# 5578596 F-actin-capping protein subunit alpha in Aedes aegypti

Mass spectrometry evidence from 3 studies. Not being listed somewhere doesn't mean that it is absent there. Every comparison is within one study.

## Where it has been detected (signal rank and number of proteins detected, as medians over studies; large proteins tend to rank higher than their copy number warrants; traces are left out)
midgut — #940 of 2900 (1 study)
testis (Aedes aegypti with Wolbachia pipientis) — #1100 of 2400 (1 study)
Aag-2 cells (Aedes aegypti with Chikungunya virus) — #810 of 1300 (1 study)
Aag-2 cells — #910 of 1400 (1 study)

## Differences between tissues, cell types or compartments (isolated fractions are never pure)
Aedes aegypti; early embryo vs testis: quantified only in testis (n=3)